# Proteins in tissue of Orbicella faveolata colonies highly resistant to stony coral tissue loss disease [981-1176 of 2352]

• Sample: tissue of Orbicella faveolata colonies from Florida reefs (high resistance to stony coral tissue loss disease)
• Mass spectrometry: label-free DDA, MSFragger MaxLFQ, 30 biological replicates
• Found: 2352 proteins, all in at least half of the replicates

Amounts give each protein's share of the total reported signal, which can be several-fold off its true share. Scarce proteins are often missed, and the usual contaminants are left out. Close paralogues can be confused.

981. XP_020600674.1, carbamoyl-phosphate synthase [ammonia], mitochondrial-like; 0.016%, found in 21 of 30
982. XP_020626906.1, acidic skeletal organic matrix protein-like; 0.016%, found in 29 of 30
983. XP_020631237.1, saccharopine dehydrogenase; 0.016%, found in 27 of 30
984. XP_020602034.1, 26S proteasome non-ATPase regulatory subunit 1-like; 0.016%
985. XP_020601613.1, sorting nexin-6-like; 0.016%, found in 26 of 30
986. XP_020614420.1, mitogen-activated protein kinase 1-like; 0.016%, found in 29 of 30
987. PFX24089.1, Catenin; 0.016%
988. XP_020613866.1, retinol dehydrogenase 7-like; 0.016%
989. XP_020603612.1, kynurenine--oxoglutarate transaminase 3-like isoform X3; 0.016%
990. XP_020628620.1, transmembrane protease serine 9-like; 0.016%
991. XP_020602142.1, twinfilin-2-A-like; 0.016%, found in 28 of 30
992. XP_020622402.1, endothelin-converting enzyme 1-like isoform X3; 0.015%
993. XP_020610165.1, phosphoenolpyruvate carboxykinase, cytosolic; 0.015%, found in 28 of 30
994. XP_020627626.1, spermatogenesis-associated protein 6-like isoform X2; 0.015%, found in 24 of 30
995. XP_020610867.1, dystrophin-like; 0.015%
996. XP_020631267.1, saccharopine dehydrogenase; 0.015%, found in 29 of 30
997. BAG71373.1, beta; 0.015%, found in 21 of 30
998. XP_020630916.1, uncharacterized protein LOC110067909; 0.015%, found in 22 of 30
999. XP_020605210.1, uncharacterized protein LOC110044028; 0.015%, found in 26 of 30
1000. XP_020616382.1, ras-related protein Ral-A-like; 0.015%
1001. XP_020629350.1, peroxisomal membrane protein 2-like; 0.015%, found in 29 of 30
1002. XP_029199100.1, AP-1 complex subunit gamma-1-like; 0.015%, found in 22 of 30
1003. XP_020626622.1, anoctamin-4-like; 0.015%
1004. XP_020626020.1, sorting nexin-32-like; 0.015%
1005. XP_020627474.1, uncharacterized protein LOC110064721 isoform X1; 0.015%
1006. XP_020624693.1, glycine dehydrogenase (decarboxylating), mitochondrial-like; 0.015%
1007. XP_020614734.1, propionyl-CoA carboxylase alpha chain, mitochondrial-like; 0.015%, found in 29 of 30
1008. XP_020605488.1, DBH-like monooxygenase protein 2 homolog; 0.015%
1009. XP_020615972.1, phosphomannomutase-like; 0.015%
1010. XP_020614952.1, very-long-chain 3-oxoacyl-CoA reductase-like; 0.015%
1011. XP_020629567.1, succinate--CoA ligase; 0.015%
1012. XP_020604759.1, calcium/calmodulin-dependent protein kinase type II alpha chain-like; 0.015%, found in 27 of 30
1013. XP_020613416.1, calmodulin-A-like, partial; 0.015%
1014. XP_020610058.1, arsenite methyltransferase-like; 0.015%, found in 25 of 30
1015. XP_020632090.1, proteasome subunit beta type-3-like; 0.015%, found in 29 of 30
1016. XP_020603793.1, mesoderm-specific transcript protein-like; 0.015%
1017. XP_020612338.1, heterogeneous nuclear ribonucleoprotein A3-like; 0.015%, found in 26 of 30
1018. XP_020612263.1, FK506-binding protein 15-like; 0.015%
1019. XP_020606207.1, T-complex protein 1 subunit beta-like isoform X1; 0.015%
1020. XP_020623815.1, fumarylacetoacetate hydrolase domain-containing protein 2-like isoform X2; 0.015%
1021. XP_020602745.1, uncharacterized protein LOC110041765; 0.015%, found in 29 of 30
1022. XP_020616110.1, transmembrane emp24 domain-containing protein 7-like; 0.015%, found in 29 of 30
1023. RMX48652.1, hypothetical; 0.015%, found in 28 of 30
1024. RMX50704.1, hypothetical; 0.015%, found in 28 of 30
1025. XP_020628575.1, probable ATP-dependent RNA helicase ddx6; 0.015%
1026. XP_020601251.1, ruvB-like 1; 0.015%
1027. XP_020604024.1, arginine--tRNA ligase, cytoplasmic-like; 0.015%
1028. XP_020615880.1, acetylcholinesterase-like; 0.015%, found in 27 of 30
1029. XP_020603094.1, uncharacterized protein LOC110042093; 0.015%, found in 23 of 30
1030. XP_020601956.1, small nuclear ribonucleoprotein E-like; 0.015%, found in 27 of 30
1031. XP_020618693.1, alpha-aminoadipic semialdehyde dehydrogenase-like; 0.015%, found in 18 of 30
1032. XP_020616550.1, glutamate dehydrogenase, mitochondrial-like; 0.015%
1033. XP_020600494.1, glutamine--tRNA ligase-like; 0.015%
1034. XP_020603361.1, steryl-sulfatase-like isoform X1; 0.015%, found in 27 of 30
1035. XP_027045315.1, propionyl-CoA carboxylase alpha chain, mitochondrial-like; 0.015%
1036. XP_029213816.1, 3-ketoacyl-CoA thiolase, mitochondrial-like; 0.015%, found in 28 of 30
1037. XP_020601903.1, carboxypeptidase Q-like; 0.015%
1038. XP_020603641.1, glutaredoxin-3-like; 0.015%, found in 29 of 30
1039. XP_020617675.1, glycogen debranching enzyme-like; 0.015%
1040. XP_020630895.1, peptidase M20 domain-containing protein 2-like; 0.015%
1041. XP_020610398.1, syntaxin-binding protein 1-like; 0.015%
1042. XP_020630850.1, band 7 protein AGAP004871-like isoform X2; 0.015%, found in 29 of 30
1043. XP_020620843.1, uncharacterized skeletal organic matrix protein 5-like isoform X1; 0.015%, found in 24 of 30
1044. XP_020614190.1, dehydrogenase/reductase SDR family member 7-like; 0.014%, found in 27 of 30
1045. XP_020612561.1, trichohyalin-like; 0.014%, found in 29 of 30
1046. XP_020602021.1, succinate--CoA ligase; 0.014%
1047. XP_020623983.1, 5-oxoprolinase-like; 0.014%
1048. RMX60533.1, hypothetical; 0.014%, found in 23 of 30
1049. XP_020603262.1, 6-phosphogluconolactonase-like; 0.014%, found in 29 of 30
1050. XP_020612967.1, UPF0577 protein KIAA1324-like homolog, partial; 0.014%, found in 29 of 30
1051. XP_020607033.1, uncharacterized protein LOC110045748; 0.014%, found in 18 of 30
1052. XP_020626937.1, catenin alpha-2-like isoform X2; 0.014%, found in 28 of 30
1053. XP_020622020.1, bifunctional purine biosynthesis protein PURH-like; 0.014%
1054. XP_020608573.1, protein DD3-3-like; 0.014%, found in 29 of 30
1055. XP_020619491.1, uncharacterized protein LOC110057246; 0.014%
1056. XP_020605984.1, thioredoxin reductase 1, cytoplasmic-like isoform X1; 0.014%
1057. PFX15176.1, Talin-1; 0.014%
1058. XP_020614850.1, xaa-Pro dipeptidase-like; 0.014%, found in 29 of 30
1059. XP_020622330.1, calcium-transporting ATPase sarcoplasmic/endoplasmic reticulum type-like; 0.014%
1060. XP_020610753.1, ATP synthase F(0) complex subunit B1, mitochondrial-like; 0.014%
1061. XP_020609596.1, copine-3-like isoform X1; 0.014%, found in 26 of 30
1062. XP_020616408.1, myosin-7B-like; 0.014%, found in 26 of 30
1063. XP_020626175.1, obg-like ATPase 1 isoform X1; 0.014%
1064. XP_020614434.1, uncharacterized protein LOC110052631; 0.014%, found in 26 of 30
1065. XP_020631628.1, proteasome subunit alpha type-5-like; 0.014%, found in 29 of 30
1066. XP_020611245.1, integumentary mucin A.1-like; 0.014%, found in 29 of 30
1067. XP_020619950.1, septin-11-like; 0.014%
1068. XP_020619701.1, glutathione peroxidase 1-like isoform X1; 0.014%
1069. XP_020603536.1, retinol dehydrogenase 13-like; 0.014%, found in 27 of 30
1070. XP_020608852.1, phenylalanine--tRNA ligase beta subunit-like; 0.014%, found in 28 of 30
1071. PFX21279.1, Villin-1; 0.014%, found in 21 of 30
1072. XP_020628135.1, fumarate hydratase, mitochondrial-like; 0.014%
1073. XP_020606649.1, hsp90 co-chaperone Cdc37-like; 0.014%, found in 29 of 30
1074. XP_020632647.1, phenylalanine--tRNA ligase alpha subunit-like; 0.014%, found in 29 of 30
1075. XP_020620888.1, Williams-Beuren syndrome chromosomal region 27 protein-like; 0.014%
1076. XP_020619146.1, DELTA-alicitoxin-Pse2b-like; 0.014%, found in 27 of 30
1077. PFX29994.1, Isoleucine--tRNA; 0.014%
1078. XP_020605371.1, uncharacterized protein LOC110044205; 0.014%, found in 29 of 30
1079. XP_020607712.1, ectonucleotide pyrophosphatase/phosphodiesterase family member 5-like; 0.014%
1080. XP_015761771.1, LOW QUALITY PROTEIN: S-phase kinase-associated protein 1-like; 0.014%, found in 29 of 30
1081. XP_020631879.1, tubulin-specific chaperone A-like; 0.014%, found in 22 of 30
1082. XP_020605642.1, uncharacterized protein LOC110044434; 0.014%, found in 28 of 30
1083. XP_020611998.1, MAP kinase-activated protein kinase 2-like; 0.014%
1084. XP_020618018.1, retinol dehydrogenase 8-like; 0.014%
1085. XP_020630904.1, F-actin-uncapping protein LRRC16A-like; 0.014%
1086. XP_020610659.1, serpin B6-like; 0.014%, found in 29 of 30
1087. XP_020613896.1, tropomyosin-like; 0.014%, found in 28 of 30
1088. XP_020621908.1, uncharacterized protein LOC110059540 isoform X1; 0.014%, found in 29 of 30
1089. XP_020610711.1, uncharacterized protein LOC110049264; 0.014%, found in 24 of 30
1090. XP_020626824.1, unconventional myosin-Ie-like isoform X2; 0.014%
1091. XP_020607772.1, elongin-B-like; 0.014%, found in 27 of 30
1092. XP_020602677.1, tropomyosin-like; 0.014%, found in 29 of 30
1093. XP_027052359.1, cullin-associated NEDD8-dissociated protein 1-like; 0.014%, found in 27 of 30
1094. XP_020615508.1, ferrochelatase, mitochondrial-like; 0.014%
1095. XP_020620362.1, dihydropyrimidinase-like; 0.014%
1096. XP_020624472.1, N-acetyl-D-glucosamine kinase-like; 0.014%, found in 26 of 30
1097. XP_020607968.1, mitochondrial carnitine/acylcarnitine carrier protein-like; 0.014%
1098. XP_020619428.1, small nuclear ribonucleoprotein F; 0.013%, found in 28 of 30
1099. XP_020602245.1, pleckstrin homology domain-containing family F member 2-like; 0.013%, found in 29 of 30
1100. XP_020632498.1, acid sphingomyelinase-like phosphodiesterase 3a; 0.013%
1101. XP_020630837.1, basic leucine zipper and W2 domain-containing protein 2-like, partial; 0.013%
1102. XP_020611001.1, cyclic; 0.013%
1103. XP_020610391.1, far upstream element-binding protein 1-like; 0.013%
1104. XP_020628336.1, Golgi-associated plant pathogenesis-related protein 1-like; 0.013%, found in 26 of 30
1105. XP_020624238.1, trypsin-2-like; 0.013%, found in 26 of 30
1106. XP_020604901.1, catalase-like isoform X1; 0.013%
1107. XP_020616848.1, glycerol-3-phosphate dehydrogenase, mitochondrial-like; 0.013%, found in 29 of 30
1108. XP_020615088.1, beta-2-syntrophin-like; 0.013%, found in 29 of 30
1109. XP_020628332.1, staphylococcal nuclease domain-containing protein 1-like; 0.013%
1110. XP_020626915.1, catenin alpha-2-like; 0.013%
1111. XP_020608285.1, chymotrypsinogen A-like; 0.013%, found in 23 of 30
1112. XP_020630857.1, serum paraoxonase/arylesterase 1-like; 0.013%, found in 29 of 30
1113. XP_020605794.1, uncharacterized protein LOC110044567; 0.013%
1114. XP_020620472.1, X-ray repair cross-complementing protein 6-like; 0.013%, found in 21 of 30
1115. RMX60516.1, hypothetical; 0.013%, found in 28 of 30
1116. XP_020623347.1, heterogeneous nuclear ribonucleoprotein A/B-like isoform X1; 0.013%, found in 29 of 30
1117. XP_020622222.1, alcohol dehydrogenase; 0.013%
1118. XP_020609877.1, 14-3-3 protein 2-like; 0.013%
1119. XP_020626592.1, splicing factor U2AF 65 kDa subunit-like; 0.013%, found in 29 of 30
1120. XP_020625102.1, nascent polypeptide-associated complex subunit alpha-like; 0.013%, found in 27 of 30
1121. XP_020621347.1, uncharacterized protein LOC110059021 isoform X1; 0.013%, found in 23 of 30
1122. XP_020613085.1, neo-calmodulin-like isoform X1; 0.013%, found in 27 of 30
1123. XP_020601537.1, uncharacterized protein LOC110040616 isoform X1; 0.013%, found in 26 of 30
1124. XP_020628871.1, isocitrate dehydrogenase; 0.013%, found in 29 of 30
1125. XP_015766206.1, LOW QUALITY PROTEIN: macrophage-expressed gene 1 protein-like; 0.013%, found in 28 of 30
1126. XP_020617129.1, NAD(P) transhydrogenase, mitochondrial-like, partial; 0.013%
1127. XP_020605754.1, arachidonate 5-lipoxygenase-like; 0.013%, found in 29 of 30
1128. XP_020604543.1, tyrosine--tRNA ligase, cytoplasmic-like; 0.013%
1129. XP_020607800.1, laminin subunit alpha-1-like; 0.013%
1130. XP_020618866.1, acetyl-coenzyme A synthetase 2-like, mitochondrial; 0.013%
1131. XP_020604169.1, ras-related protein Rab-38-like; 0.013%, found in 28 of 30
1132. XP_020623566.1, transmembrane protein Tmp21-like; 0.013%
1133. XP_020605885.1, sodium/calcium exchanger 1-like; 0.013%, found in 29 of 30
1134. XP_020624850.1, stomatin-like protein 2, mitochondrial; 0.013%, found in 26 of 30
1135. XP_020617836.1, uncharacterized protein LOC110055776; 0.013%, found in 24 of 30
1136. XP_020618482.1, uncharacterized protein LOC110056356; 0.013%
1137. XP_020629245.1, eukaryotic translation initiation factor 4H-like; 0.013%, found in 27 of 30
1138. XP_020630842.1, sortilin-related receptor-like; 0.013%
1139. PFX21155.1, Mannose-1-phosphate; 0.013%, found in 29 of 30
1140. XP_020615276.1, proteasome subunit beta type-7-like; 0.013%, found in 26 of 30
1141. XP_020623868.1, protein DD3-3-like; 0.013%, found in 19 of 30
1142. XP_020630600.1, acyl-protein thioesterase 1-like; 0.013%, found in 28 of 30
1143. XP_020631037.1, 60S ribosomal protein L19-like; 0.013%
1144. XP_020619181.1, beta-centractin; 0.013%
1145. PFX16395.1, Protein; 0.013%, found in 15 of 30
1146. XP_020616217.1, interleukin enhancer-binding factor 2 homolog; 0.013%
1147. XP_020608491.1, dihydrolipoyl dehydrogenase, mitochondrial-like; 0.013%, found in 29 of 30
1148. XP_020613774.1, uncharacterized protein LOC110051997 isoform X1; 0.013%, found in 26 of 30
1149. XP_015765121.1, cell division control protein 42 homolog isoform X2; 0.013%, found in 29 of 30
1150. XP_020631650.1, putative beta-lactamase-like 1; 0.013%
1151. XP_020607805.1, ethanolamine-phosphate cytidylyltransferase-like; 0.013%
1152. XP_020624025.1, vacuolar protein sorting-associated protein 4A-like; 0.013%, found in 28 of 30
1153. XP_020626169.1, tetratricopeptide repeat protein 25-like; 0.013%, found in 28 of 30
1154. XP_020628168.1, uncharacterized protein LOC110065379 isoform X1; 0.013%, found in 23 of 30
1155. XP_020628765.1, arylsulfatase I-like; 0.012%, found in 24 of 30
1156. XP_020619238.1, heat shock protein 70 A1-like; 0.012%, found in 18 of 30
1157. XP_020613320.1, carnitine O-acetyltransferase-like; 0.012%
1158. XP_020603812.1, caprin-1-like; 0.012%, found in 29 of 30
1159. XP_020612276.1, UDP-glucuronosyltransferase 2B33-like; 0.012%, found in 24 of 30
1160. XP_020622991.1, steroid 17-alpha-hydroxylase/17,20 lyase-like; 0.012%, found in 24 of 30
1161. XP_020602419.1, omega-amidase NIT2-like; 0.012%, found in 29 of 30
1162. XP_020609682.1, uncharacterized protein LOC110048230; 0.012%, found in 29 of 30
1163. XP_020632504.1, uncharacterized protein LOC110069329 isoform X1; 0.012%, found in 24 of 30
1164. XP_020608901.1, crk-like protein; 0.012%, found in 29 of 30
1165. XP_020616723.1, programmed cell death protein 4-like; 0.012%
1166. XP_020610960.1, muscle M-line assembly protein unc-89-like, partial; 0.012%
1167. XP_020602249.1, endochitinase 2-like; 0.012%, found in 29 of 30
1168. RMX37173.1, hypothetical; 0.012%, found in 19 of 30
1169. XP_020624756.1, anoctamin-10-like; 0.012%, found in 26 of 30
1170. XP_020617400.1, uncharacterized protein LOC110055358 isoform X1; 0.012%
1171. XP_020628910.1, acid phosphatase type 7-like isoform X1; 0.012%, found in 28 of 30
1172. XP_020619369.1, tropomyosin-2-like; 0.012%
1173. XP_020607174.1, uncharacterized protein LOC110045891; 0.012%
1174. XP_020627678.1, protein transport protein Sec23A-like; 0.012%
1175. XP_020614416.1, ran-specific; 0.012%
1176. XP_020628329.1, uncharacterized protein LOC110065511; 0.012%, found in 28 of 30